# Cecal metabolites in cefoperazone-treated mice 24 hours after Clostridioides difficile challenge compared with before challenge

C57BL/6 mice given cefoperazone to remove colonization resistance were sampled before and 24 hours after oral challenge with spores of the toxigenic C. difficile strain VPI 10463. By this point the pathogen has expanded in the cecum. It derives energy from Stickland fermentation, in which one amino acid, such as a branched-chain amino acid, is oxidized and another, such as proline, is reduced. It can also use host and dietary carbohydrates such as sialic acid and sorbitol.

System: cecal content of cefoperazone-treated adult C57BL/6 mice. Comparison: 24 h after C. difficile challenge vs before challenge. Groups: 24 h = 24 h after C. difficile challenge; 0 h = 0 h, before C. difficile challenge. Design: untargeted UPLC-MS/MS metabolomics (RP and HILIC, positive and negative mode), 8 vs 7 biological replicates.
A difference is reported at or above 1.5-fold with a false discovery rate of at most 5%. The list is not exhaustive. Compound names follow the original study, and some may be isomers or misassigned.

Of 622 compounds compared, 55 were higher and 41 lower in “24 h” than in “0 h”.

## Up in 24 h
Molecule,Fold change,Replicates agreeing,q
5-Aminovaleric acid,120x,8/8,3e-14
2-Hydroxybutyric acid or 2-Hydroxyisobutyric acid,19x,8/8,1e-08
7-Ketodeoxycholic acid,15x,8/8,0.001
2-Oxoglutaric acid,9x,8/8,3e-06
2-Hydroxyglutaric acid,8.6x,8/8,0.0001
3-Methyl-2-oxobutanoic acid,8.3x,8/8,2e-05
4-Hydroxyphenylacetic acid,8x,8/8,5e-06
3-Methyl-2-oxopentanoic acid,7.7x,8/8,5e-06
Indoleacetic acid,7.4x,8/8,8e-07
Methyl indole-3-acetate,6.8x,8/8,2e-05
4-Hydroxyphenylpyruvic acid,6.6x,8/8,2e-05
2-Quinolone,6.6x,8/8,0.0001
Phenylpyruvic acid,6.2x,8/8,2e-05
Riboflavin,5.8x,8/8,2e-06
Succinic acid,5.6x,8/8,0.007
4-Methyl-2-oxopentanoic acid,5.6x,8/8,2e-05
3-Hydroxyhexanoic acid,5.5x,8/8,0.003
Isovaleric acid,5.1x,6/8,0.02
Pyridoxamine,4.9x,8/8,2e-05
CAR 6:0,4.9x,7/8,0.01
2-Aminobutyric acid,4.4x,8/8,0.0002
Phenylacetic acid,4.3x,7/8,0.002
N-Acetylaspartic acid,4.2x,8/8,3e-06
N-Carbamoylaspartic acid,4.1x,8/8,0.008
Imidazolelactic acid,3.4x,8/8,2e-05
Diaminopimelic acid,3.2x,8/8,0.001
Galactitol,2.9x,6/8,0.01
Phenylacetylglycine,2.9x,8/8,0.005
10-Hydroxystearic acid,2.7x,8/8,0.004
Pantothenic acid,2.5x,8/8,0.004
N1-Acetylspermine,2.5x,8/8,0.0005
Benzoic acid,2.4x,8/8,0.0002
Stachydrine,2.3x,8/8,7e-05
Imidazoleacetic acid,2.3x,8/8,0.001
Glycerophosphocholine,2.3x,8/8,0.002
7alpha-Hydroxy-3-oxo-4-cholestenoic acid,2.3x,7/8,0.04
Ergothioneine,2.2x,8/8,0.004
3-(4-Hydroxyphenyl)lactic acid,2.2x,8/8,0.001
Pipecolic acid,2.2x,8/8,0.0003
"N1,N12-Diacetylspermine",2.2x,8/8,0.001
4-Hydroxymandelic acid,2.1x,8/8,0.03
MGDG 16:0_18:2,2.1x,8/8,0.0004
Pyroglutamic acid,2.1x,8/8,0.0003
3-Hydroxyisobutyric acid,2x,8/8,0.005
N-Acetylglutamic acid,1.9x,8/8,0.01
Ribose,1.9x,8/8,0.03
Salicylic acid,1.9x,8/8,0.005
4-Hydroxyglutamic acid,1.9x,7/8,0.005
Indolelactic acid,1.9x,8/8,0.02
chiro-Inositol,1.8x,8/8,0.01
Glycerophosphoethanolamine,1.8x,8/8,0.02
"1,5-Anhydroglucitol",1.8x,8/8,0.02
N-Acetylhistamine,1.8x,7/8,0.04
Hypoxanthine,1.7x,8/8,0.03
Glycerophosphoinositol,1.6x,8/8,0.02

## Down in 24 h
Compound,Fold change,Replicates agreeing,q
Mannitol or Sorbitol,54x,8/8,0.0004
Pro-Hyp-Pro,12x,8/8,3e-05
N-Acetylserine,11x,8/8,7e-10
N-Acetylglucosaminylasparagine,11x,7/8,0.006
N-Acetylthreonine,11x,8/8,9e-09
N6-Carbamoylthreonyladenosine,8.7x,8/8,0.0002
Uric acid,6.7x,8/8,4e-07
Prolylglycine,5.3x,8/8,4e-06
N-Acetylleucine,5.2x,8/8,5e-06
"N6,N6-Dimethyladenosine",4.7x,8/8,0.0006
N-Acetylisoleucine,4.5x,8/8,0.0001
N-Acetylmethionine,4.3x,8/8,0.001
Thioproline,4.3x,8/8,1e-06
3-Deoxy-D-manno-octulosonic acid,4.1x,7/8,0.009
N-Acetylneuraminic acid,3.9x,8/8,0.0003
Proline,3.8x,8/8,2e-06
N-Acetylvaline,3.7x,8/8,0.001
Arabonic acid or Xylonic acid,3.6x,8/8,5e-07
Threonine,3.2x,8/8,0.0004
3-Phosphoglyceric acid,3.1x,8/8,9e-05
trans-4-Hydroxyproline,3x,8/8,3e-05
gamma-Glutamylisoleucine,3x,8/8,0.004
Xanthurenic acid,2.7x,7/8,0.04
Isomaltose,2.6x,8/8,0.02
Xylose,2.6x,8/8,0.02
N-Methylproline,2.5x,8/8,0.04
Maltopentaose,2.5x,8/8,0.008
N-Acetylalanine,2.4x,8/8,0.005
Glyceric acid,2.2x,8/8,0.0002
Ferulylglycine,2x,7/8,0.04
Cer 18:0;O2/16:0,1.9x,7/8,0.02
2-Ketogluconic acid,1.9x,8/8,0.005
CAR 3:0,1.9x,8/8,0.005
Cysteine,1.7x,8/8,0.0004
gamma-Glutamylglycine,1.7x,8/8,0.002
Glutamic acid 5-methyl ester,1.7x,8/8,0.02
Sphingosine,1.7x,8/8,0.007
Sphinganine,1.6x,8/8,0.01
Glucuronic acid,1.6x,8/8,0.04
Biliverdin,1.6x,8/8,0.04
Pheophorbide A,1.5x,7/8,0.02

The Stickland reduction product 5-aminovaleric acid rises more than a hundredfold. Keto acids derived from valine, isoleucine and leucine also accumulate, while proline, hydroxyproline and several N-acetylated amino acids fall. Mannitol or sorbitol drops sharply and N-acetylneuraminic acid is lower, in keeping with consumption of these nutrients, although the remaining microbiota and the host may contribute too.